# Mus musculus Cd86, T-lymphocyte activation antigen CD86 [P42082]

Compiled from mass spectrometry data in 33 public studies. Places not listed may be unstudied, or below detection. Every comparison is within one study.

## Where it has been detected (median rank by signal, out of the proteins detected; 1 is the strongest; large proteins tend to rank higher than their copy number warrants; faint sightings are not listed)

- splenic red pulp macrophages  no. 1700 of 6400 (1 study)
- cultured microglia  no. 2200 of 7000 (1 study)
- bone marrow-derived dendritic cells  no. 1600 of 3200 (1 study)
- IMG microglial cells  no. 2800 of 7700 (2 studies, 2500 to 3100)
- peritoneal macrophages  no. 2900 of 6800 (1 study)
- BV-2 cells  no. 2900 of 6200 (3 studies, 2800 to 3000)
- immortalized bone marrow-derived macrophages  no. 3100 of 6300 (1 study)
- spinal cord macrophages  no. 4100 of 8400 (1 study)
- immortalized macrophages  no. 3300 of 4900 (1 study)
- activated B cells  no. 4200 of 7800 (2 studies, 3800 to 4700)
- microglia  no. 4100 of 7200 (4 studies, 1500 to 5900)
- CD4+ T cells  no. 4100 of 7100 (1 study)
- J774A.1 cells  no. 3800 of 5900 (1 study)
- bone marrow-derived macrophages  no. 4400 of 7200 (2 studies, 3500 to 5300)
- CD8+ T cells  no. 4400 of 6500 (1 study)

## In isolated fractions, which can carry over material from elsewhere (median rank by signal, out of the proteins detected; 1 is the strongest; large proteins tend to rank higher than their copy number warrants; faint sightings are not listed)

- M1 myeloid leukemia cells, cell surface  no. 53 of 800 (1 study)
- induced regulatory T cells, cell surface  no. 220 of 2400 (1 study)
- MH-S cells, extracellular vesicles  no. 690 of 4300 (1 study)

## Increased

- MYCi361 vs untreated, both activated [primary B cells from mouse lymph nodes]: 2x (n=3)
- activated vs naive [primary B cells from mouse lymph nodes]: 16x (n=3)
- LPS and IL-4 (24 h) vs naive [CD19+ B cells sorted from lymph nodes of adult C57BL/6 mice]: 43x (n=3)
- GATA-2 -77 enhancer mutant vs wild type [FACS-sorted blood progenitor cells from mice]: quantified only in -77 mutant (n=3)
- LPS (6 h) vs untreated [immortalized mouse macrophages (wild type)]: 1.6x (n=3)
- Mycobacterium tuberculosis infection (MOI 5, 24 h) vs uninfected [J774.2 mouse macrophage cells]: 1.8x (n=3)
- LPS (100 ng/ml, 24 h) vs untrained [macrophages differentiated in culture from mouse Hoxb8 progenitors with M-CSF]: 7.3x (n=4)
- poly(I:C) (10 µg/ml, 24 h) vs untrained [macrophages differentiated in culture from mouse Hoxb8 progenitors with M-CSF]: 17x (n=4)
- IFN-γ and LPS (24 h) vs untreated [mouse RAW264.7 macrophage cell line]: 29x (n=3, technical repeats)
- IL-4 (48 h) vs untreated [mouse RAW264.7 macrophage cell line]: 3.1x (n=3, technical repeats)
- IFN-γ activation vs resting [phagosomes isolated from RAW264.7 mouse macrophages]: quantified only in IFN-γ (n=3)
- Marchf1 knockout vs wild type [splenic dendritic cells of mice]: 69x (n=2)

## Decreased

- TLR9 ligand added vs none, in wild-type B cells stimulated with anti-IgM and anti-CD40 [splenic CD23+ B cells from mice, purified and stimulated in vitro]: 2.8x (n=4)
- TLR9 ligand added vs none, in Rock1 knockout B cells stimulated with anti-IgM and anti-CD40 [splenic CD23+ B cells from mice, purified and stimulated in vitro]: 2.6x (n=4)
- LPS plus dexamethasone vs LPS alone (24 h) [bone marrow-derived macrophages differentiated in vitro with M-CSF from C57BL/6J mice]: quantified only in LPS (n=4)
- FOXK1 overexpression vs empty vector, non-stimulated [primary CD4+ T cells from mice transduced with a Foxk1 vector vs primary CD4+ T cells from mice transduced with an empty vector]: 1.6x (n=4)
- CD3/CD28 activation for 48 h vs non-stimulated, empty vector [primary CD4+ T cells from mice transduced with an empty vector]: 2.7x (n=4)
- IgE, IL-4 and IL-33 vs untreated [cultured primary mouse mast cells]: 1.7x (n=4)

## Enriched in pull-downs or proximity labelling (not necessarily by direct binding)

- hydroxylamine-treated vs no-hydroxylamine control, untreated cells [acyl-biotin exchange pull-downs from immortalized mouse bone marrow-derived macrophages]: quantified only in untreated HA+ (n=3)
- hydroxylamine-treated vs no-hydroxylamine control, LPS-stimulated cells [acyl-biotin exchange pull-downs from immortalized mouse bone marrow-derived macrophages]: quantified only in LPS HA+ (n=3)

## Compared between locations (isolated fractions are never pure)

- TIS vs parental cell lysate [Mus musculus T-cell blasts]: 9.1x higher (n=3)